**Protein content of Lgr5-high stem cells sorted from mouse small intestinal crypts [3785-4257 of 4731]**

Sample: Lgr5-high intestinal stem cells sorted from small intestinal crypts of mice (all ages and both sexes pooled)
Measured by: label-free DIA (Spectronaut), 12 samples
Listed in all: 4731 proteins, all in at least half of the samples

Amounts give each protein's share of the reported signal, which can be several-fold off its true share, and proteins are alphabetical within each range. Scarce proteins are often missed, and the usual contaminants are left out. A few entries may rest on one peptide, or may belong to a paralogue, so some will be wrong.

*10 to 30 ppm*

| Gene | Protein id |
| --- | --- |
| Aars2 | Q14CH7 |
| Abcb10 | Q9JI39 |
| Abcb11 | Q9QY30 |
| Abcb1b | P06795 |
| Abcb6 | Q9DC29 |
| Abcf3 | Q8K268 |
| Abhd6 | Q8R2Y0 |
| Acap2 | Q6ZQK5 |
| Ace | P09470 |
| Acot9 | Q9R0X4 |
| Acp2 | P24638 |
| Adat3 | Q6PAT0 |
| Adck5 | Q80V03 |
| Adgre5 | Q9Z0M6 |
| Afg3l1 | Q920A7 |
| Agap3 | Q8VHH5 |
| Ago2 | Q8CJG0 |
| Agpat2 | Q8K3K7 |
| Aifm2 | Q8BUE4 |
| Akap7 | O55074 |
| Akr1b8 | P45377 |
| Aldh1l2 | Q8K009 |
| Aldoc | P05063 |
| Anapc1 | P53995 |
| Anapc2 | Q8BZQ7 |
| Anapc4 | Q91W96 |
| Anapc7 | Q9WVM3 |
| Angel2 | Q8K1C0 |
| Ank3 | G5E8K5 |
| Ankrd28 | Q505D1 |
| Antkmt | Q501J2 |
| Anxa6 | P14824 |
| Ap4s1 | Q9WVL1 |
| Arfrp1 | Q8BXL7 |
| Arhgap12 | Q8C0D4 |
| Arih2 | Q9Z1K6 |
| Asf1b | Q9DAP7 |
| Ass1 | P16460 |
| Ate1 | Q9Z2A5 |
| Atf7ip | Q7TT18 |
| Atp6v0a2 | P15920 |
| Atp6v1f | Q9D1K2 |
| Atpaf1 | Q811I0 |
| Atxn3 | Q9CVD2 |
| Aven | Q9D9K3 |
| B4galt1 | P15535 |
| Bcap29 | Q61334 |
| Bcar3 | Q9QZK2 |
| Bcas1 | Q80YN3 |
| Bckdhb | Q6P3A8 |
| Bcl7a | Q9CXE2 |
| Bet1 | O35623 |
| Bmp2k | Q91Z96 |
| Bpgm | P15327 |
| Brd4 | Q9ESU6 |
| Btnl1 | Q7TST0 |
| C1galt1c1 | Q9JMG2 |
| Ca13 | Q9D6N1 |
| Cand2 | Q6ZQ73 |
| Cant1 | Q8VCF1 |
| Cc2d1a | Q8K1A6 |
| Ccdc86 | Q9JJ89 |
| Ccdc93 | Q7TQK5 |
| Ccl9 | P51670 |
| Ccna2 | P51943 |
| Ccnl2 | Q9JJA7 |
| Ccny | Q8BGU5 |
| Cdc42bpb | Q7TT50 |
| Cdca3 | Q99M54 |
| Cdkal1 | Q91WE6 |
| Cds2 | Q99L43 |
| Cdx2 | P43241 |
| Cebpg | P53568 |
| Chm | Q9QXG2 |
| Ciao1 | Q99KN2 |
| Clec2d | Q91V08 |
| Clic5 | Q8BXK9 |
| Clmn | Q8C5W0 |
| Cnot10 | Q8BH15 |
| Cnot8 | Q9D8X5 |
| Coa5 | Q99M07 |
| Cobl | Q5NBX1 |
| Cobll1 | Q3UMF0 |
| Cog2 | Q921L5 |
| Cog3 | Q8CI04 |
| Cog4 | Q8R1U1 |
| Commd5 | Q8R395 |
| Commd8 | Q9CZG3 |
| Cops7b | Q8BV13 |
| Coq8b | Q566J8 |
| Crebbp | P45481 |
| Crls1 | Q80ZM8 |
| Ctdspl2 | Q8BG15 |
| Ctu2 | Q3U308 |
| Cux1 | P70403 |
| Cyb5r1 | Q9DB73 |
| Cyp27a1 | Q9DBG1 |
| Cyp2b19 | O55071 |
| Dctd | Q8K2D6 |
| Dctn6 | Q9WUB4 |
| Ddx20 | Q9JJY4 |
| Ddx41 | Q91VN6 |
| Ddx49 | Q4FZF3 |
| Ddx51 | Q6P9R1 |
| Ddx55 | Q6ZPL9 |
| Dennd2d | Q91VV4 |
| Derl2 | Q8BNI4 |
| Dhx30 | Q99PU8 |
| Dmap1 | Q9JI44 |
| Dmd | P11531 |
| Dnajc1 | Q61712 |
| Dnmt3a | O88508 |
| Dop1b | Q3UHQ6 |
| Dph2 | Q9CR25 |
| Dqx1 | Q924H9 |
| Ears2 | Q9CXJ1 |
| Eef2k | O08796 |
| Ehmt1 | Q5DW34 |
| Ehmt2 | Q9Z148 |
| Eif1ad | Q3THJ3 |
| Elovl1 | Q9JLJ5 |
| Epm2aip1 | Q8VEH5 |
| Epn1 | Q80VP1 |
| Eral1 | Q9CZU4 |
| Ercc2 | O08811 |
| Ergic2 | Q9CR89 |
| Erlin1 | Q91X78 |
| Exoc5 | Q3TPX4 |
| Exosc3 | Q7TQK4 |
| Ezh2 | Q61188 |
| Fam114a1 | Q9D281 |
| Fam83b | Q0VBM2 |
| Fancd2 | Q80V62 |
| Fars2 | Q99M01 |
| Fbxo30 | Q8BJL1 |
| Fcho2 | Q3UQN2 |
| Fhit | O89106 |
| Fhod1 | Q6P9Q4 |
| Fiz1 | Q9WTJ4 |
| Flna | Q8BTM8 |
| Fmo4 | Q8VHG0 |
| Foxa3 | P35584 |
| Fpgs | P48760 |
| Fundc1 | Q9DB70 |
| Fyco1 | Q8VDC1 |
| Fyttd1 | Q91Z49 |
| Galns | Q571E4 |
| Gan | Q8CA72 |
| Gatc | Q8CBY0 |
| Gemin6 | Q9CX53 |
| Ggh | Q9Z0L8 |
| Gins4 | Q99LZ3 |
| Gk | Q64516 |
| Golga1 | Q9CW79 |
| Golga7 | Q91W53 |
| Gosr2 | O35166 |
| Gpkow | Q56A08 |
| Gpr107 | Q8BUV8 |
| Gpr108 | Q91WD0 |
| Gpr89 | Q8BS95 |
| Gramd4 | Q8CB44 |
| Grcc10 | O35127 |
| Grtp1 | Q9D3N8 |
| Gse1 | Q3U3C9 |
| Gtf2e1 | Q9D0D5 |
| Gtf3c5 | Q8R2T8 |
| Gtpbp10 | Q8K013 |
| Guca2b | O09051 |
| Guf1 | Q8C3X4 |
| H2-T23 | P06339 |
| Hdac6 | Q9Z2V5 |
| Heatr3 | Q8BQM4 |
| Herpud1 | Q9JJK5 |
| Hk1 | P17710 |
| Hmg20a | Q9DC33 |
| Hnf1a | P22361 |
| Ica1 | P97411 |
| Ier3ip1 | Q9CR20 |
| Ifih1 | Q8R5F7 |
| Igkv12-41 | P01635 |
| Ing3 | Q8VEK6 |
| Inip | Q3TXT3 |
| Inpp1 | P49442 |
| Ints12 | Q9D168 |
| IntS13 | Q8QZV7 |
| Ints14 | Q8R3P6 |
| Ints4 | Q8CIM8 |
| Ipo8 | Q7TMY7 |
| Irak4 | Q8R4K2 |
| Irgq | Q8VIM9 |
| Itm2b | O89051 |
| Jtb | O88824 |
| Kdm3b | Q6ZPY7 |
| Kin | Q8K339 |
| Klc1 | O88447 |
| Klhdc4 | Q921I2 |
| Kpna4 | O35343 |
| Kri1 | Q8VDQ9 |
| Lactb | Q9EP89 |
| Lgals3 | P16110 |
| Lias | Q99M04 |
| Lipe | P54310 |
| Lmtk2 | Q3TYD6 |
| Lpgat1 | Q91YX5 |
| Lztfl1 | Q9JHQ5 |
| Maea | Q4VC33 |
| Maf1 | Q9D0U6 |
| Manba | Q8K2I4 |
| Map1s | Q8C052 |
| Map2k4 | P47809 |
| Mapkap1 | Q8BKH7 |
| Mapkapk3 | Q3UMW7 |
| Mbd3 | Q9Z2D8 |
| Mboat7 | Q8CHK3 |
| Med28 | Q920D3 |
| Med4 | Q9CQA5 |
| Mepce | Q8K3A9 |
| Mettl16 | Q9CQG2 |
| Mff | Q6PCP5 |
| Mgat4a | Q812G0 |
| Mgme1 | Q9CXC3 |
| Mipep | A6H611 |
| Mlf2 | Q99KX1 |
| Mlxipl | Q99MZ3 |
| Mms19 | Q9D071 |
| Mmtag2 | Q99LX5 |
| Mphosph6 | Q9D1Q1 |
| Mrm3 | Q5ND52 |
| Mrpl33 | Q9CQP0 |
| Mrps11 | Q9DCA2 |
| Mrps18a | Q99N85 |
| Msmo1 | Q9CRA4 |
| mt-Co3 | P00416 |
| Mtif3 | Q9CZD5 |
| Mto1 | Q923Z3 |
| Mtrf1l | Q8BJU9 |
| Mtus1 | Q5HZI1 |
| Mvk | Q9R008 |
| Naaa | Q9D7V9 |
| Nadk | P58058 |
| Naf1 | Q3UMQ8 |
| Nanp | Q9CPT3 |
| Ncapd3 | Q6ZQK0 |
| Ncor1 | Q60974 |
| Ncor2 | Q9WU42 |
| Ndufaf5 | A2APY7 |
| Nelfcd | Q922L6 |
| Ngef | Q8CHT1 |
| Nhlrc2 | Q8BZW8 |
| Nhlrc3 | Q8CCH2 |
| Nhsl3 | A2A7S8 |
| Nipbl | Q6KCD5 |
| Nisch | Q80TM9 |
| Nlrc4 | Q3UP24 |
| Nmes1 | Q810Q5 |
| Noc4l | Q8BHY2 |
| Nol6 | Q8R5K4 |
| Nol7 | Q9D7Z3 |
| Nol9 | Q3TZX8 |
| Nop9 | Q8BMC4 |
| Nrbp1 | Q99J45 |
| Nsd3 | Q6P2L6 |
| Nsmce2 | Q91VT1 |
| Nt5c2 | Q3V1L4 |
| Nudt4 | Q8R2U6 |
| Nusap1 | Q9ERH4 |
| Nxt1 | Q9QZV9 |
| Oas1a | P11928 |
| Oga | Q9EQQ9 |
| Ormdl3 | Q9CPZ6 |
| Osbpl2 | Q8BX94 |
| P01636 | P01636 |
| P01638 | P01638 |
| P01843 | P01843 |
| P18528 | P18528 |
| Pam16 | Q9CQV1 |
| Parl | Q5XJY4 |
| Pcif1 | P59114 |
| Pclo | Q9QYX7 |
| Pcsk1 | P63239 |
| Pde2a | Q922S4 |
| Pelo | Q80X73 |
| Pex3 | Q9QXY9 |
| Pex5 | O09012 |
| Pi4k2a | Q2TBE6 |
| Pi4k2b | Q8CBQ5 |
| Pip4k2c | Q91XU3 |
| Plb1 | Q3TTY0 |
| Plpp2 | Q9DAX2 |
| Plpp6 | Q9D4F2 |
| Pmf1 | Q9CPV5 |
| Pnpla6 | Q3TRM4 |
| Pofut1 | Q91ZW2 |
| Poglut1 | Q8BYB9 |
| Pogz | Q8BZH4 |
| Polb | Q8K409 |
| Polr1a | O35134 |
| Polr1e | Q8K202 |
| Polr2j | O08740 |
| Ppp1r21 | Q3TDD9 |
| Prickle2 | Q80Y24 |
| Prkacb | P68181 |
| Prmt3 | Q922H1 |
| Prom1 | O54990 |
| Prorp | Q8JZY4 |
| Prorsd1 | Q9D820 |
| Prrc2b | Q7TPM1 |
| Ptk2 | P34152 |
| Ptpn1 | P35821 |
| Ptprz1 | B9EKR1 |
| Pwp1 | Q99LL5 |
| Pycr1 | Q922W5 |
| Q5EBG8 | Q5EBG8 |
| Q9D7E4 | Q9D7E4 |
| Qrich1 | Q3UA37 |
| Qrsl1 | Q9CZN8 |
| Qsox2 | Q3TMX7 |
| Rab11fip1 | Q9D620 |
| Rab17 | P35292 |
| Rab24 | P35290 |
| Rab3ip | Q68EF0 |
| Rabgap1 | A2AWA9 |
| Rabggta | Q9JHK4 |
| Ralbp1 | Q62172 |
| Rap2c | Q8BU31 |
| Rbbp9 | O88851 |
| Rbm27 | Q5SFM8 |
| Rbm28 | Q8CGC6 |
| Rbm33 | Q9CXK9 |
| Rbm42 | Q91V81 |
| Rbm7 | Q9CQT2 |
| Rela | Q04207 |
| Relch | Q148V7 |
| Reps1/Reps2 | O54916 |
| Ric8a | Q3TIR3 |
| Rimoc1 | Q8BR90 |
| Riox1 | Q9JJF3 |
| Rmdn1 | Q9DCV4 |
| Rnasel | Q05921 |
| Rnaset2 | Q9CQ01 |
| Rnf7 | Q9WTZ1 |
| RO60 | O08848 |
| Rpp38 | Q80UU2 |
| Rpp40 | Q8R1F9 |
| Rtf2 | Q99K95 |
| Rufy1 | Q8BIJ7 |
| Rybp | Q8CCI5 |
| Sap130 | Q8BIH0 |
| Saysd1 | Q8K190 |
| Sco2 | Q8VCL2 |
| Scyl1 | Q9EQC5 |
| Sdr39u1 | Q5M8N4 |
| Sel1l3 | Q80TS8 |
| Selenos | Q9BCZ4 |
| Septin8 | Q8CHH9 |
| Serpinb5 | P70124 |
| Sfxn2 | Q925N2 |
| Sh2d6 | Q9D413 |
| Sh3glb2 | Q8R3V5 |
| Shc1 | P98083 |
| Sigirr | Q9JLZ8 |
| Sin3b | Q62141 |
| Slc12a9 | Q99MR3 |
| Slc15a1 | Q9JIP7 |
| Slc1a3 | P56564 |
| Slc25a45 | Q8CFJ7 |
| Slc34a2 | Q9DBP0 |
| Slc38a10 | Q5I012 |
| Slc39a4 | Q78IQ7 |
| Slc3a1 | Q91WV7 |
| Slc51b | Q80WK2 |
| Slc5a1 | Q8C3K6 |
| Slc6a6 | O35316 |
| Slc7a6os | Q7TPE5 |
| Slc7a7 | Q9Z1K8 |
| Slx9 | P58468 |
| Smad4 | P97471 |
| Smarcad1 | Q04692 |
| Smarcd1 | Q61466 |
| Smc6 | Q924W5 |
| Smim24 | Q0VG18 |
| Sms | P97355 |
| Sorl1 | O88307 |
| Sp1 | O89090 |
| Sqle | P52019 |
| Sqstm1 | Q64337 |
| Srbd1 | Q497V5 |
| Srxn1 | Q9D975 |
| Ssna1 | Q9JJ94 |
| St3gal6 | Q8VIB3 |
| Stat3 | P42227 |
| Stk25 | Q9Z2W1 |
| Stk3 | Q9JI10 |
| Stk4 | Q9JI11 |
| Stn1 | Q8K2X3 |
| Stx16 | Q8BVI5 |
| Styk1 | Q6J9G1 |
| Sugp1 | Q8CH02 |
| Sult2b1 | O35400 |
| Svil | Q8K4L3 |
| Svip | Q3UZP4 |
| Tap1 | P21958 |
| Tap2 | P36371 |
| Tbc1d8b | A3KGB4 |
| Tbk1 | Q9WUN2 |
| Tdrd3 | Q91W18 |
| Tefm | Q5SSK3 |
| Tep1 | P97499 |
| Terf2 | O35144 |
| Them4 | Q3UUI3 |
| Tia1 | P52912 |
| Timm10b | Q9WV96 |
| Timm17a | Q9Z0V8 |
| Timm29 | Q8BGX2 |
| Tmc4 | Q7TQ65 |
| Tmem102 | Q3UPR7 |
| Tmem126b | Q9D1R1 |
| Tmem223 | Q9CQE2 |
| Tmf1 | B9EKI3 |
| Tmt1b | Q9DD20 |
| Tmx4 | Q8C0L0 |
| Tnpo2 | Q99LG2 |
| Tnrc6b | Q8BKI2 |
| Tom1 | O88746 |
| Tomm6 | Q9CQN3 |
| Tox4 | Q8BU11 |
| Tpd52l1 | O54818 |
| Tprn | A2AI08 |
| Tpx2 | A2APB8 |
| Trappc6b | Q9D289 |
| Trim14 | Q8BVW3 |
| Trim24 | Q64127 |
| Trim32 | Q8CH72 |
| Trim33 | Q99PP7 |
| Trim65 | Q8BFW4 |
| Triobp | Q99KW3 |
| Trir | Q9D735 |
| Trmt1 | Q3TX08 |
| Trmu | Q9DAT5 |
| Trp53i11 | Q4QQM4 |
| Trrap | Q80YV3 |
| Tspan7 | Q62283 |
| Ttc1 | Q91Z38 |
| Ttc27 | Q8CD92 |
| Ttc39a | A2ACP1 |
| Ttc9c | Q810A3 |
| Tubb3 | Q9ERD7 |
| Txlng | Q8BHN1 |
| Ubl4a | P21126 |
| Ubr7 | Q8BU04 |
| Ugt1a6 | Q64435 |
| Upp1 | P52624 |
| Upp2 | Q8CGR7 |
| Uqcc2 | Q9CQY6 |
| Usp8 | Q80U87 |
| Utp3 | Q9JI13 |
| Vamp4 | O70480 |
| Vipas39 | Q8BGQ1 |
| Vma22 | Q8VE99 |
| Vps28 | Q9D1C8 |
| Vps33b | P59016 |
| Vps37b | Q8R0J7 |
| Vps51 | Q3UVL4 |
| Wdr33 | Q8K4P0 |
| Wdr48 | Q8BH57 |
| Wnk2 | Q3UH66 |
| Wwp2 | Q9DBH0 |
| Yif1b | Q9CX30 |
| Zbp1 | Q9QY24 |
| Zdhhc3 | Q8R173 |
| Zfpl1 | Q9DB43 |
| Zhx3 | Q8C0Q2 |
| Znf598 | Q80YR4 |